Title: Chlamydomonas reinhardtii PRPS10, Chloroplast Ribosomal Protein S1___(1 of 1) K02946 - small subunit ribosomal protein S10 (RP-S10, MRPS10, rpsJ)

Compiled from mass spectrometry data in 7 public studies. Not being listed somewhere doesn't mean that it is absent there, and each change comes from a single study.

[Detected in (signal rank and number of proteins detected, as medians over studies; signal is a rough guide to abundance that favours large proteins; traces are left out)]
- cultured cells  rank 880 of 2100 (6 studies, 320 to 2300)

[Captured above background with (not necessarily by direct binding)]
- HA-tagged uS3 pull-down (chloramphenicol) vs wild-type untagged control pull-down — anti-HA pull-downs from Chlamydomonas reinhardtii cells — 23-fold (n=3)

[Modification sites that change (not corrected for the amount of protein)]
- S48 phosphorylation (CHLRE_03g195650v5): high light for 24 h vs normal light — Chlamydomonas reinhardtii cells grown photoautotrophically in TP medium (strains CC-124, CC-125 and CC-4375 IFT46::YFP) — 2.6-fold higher (n=12)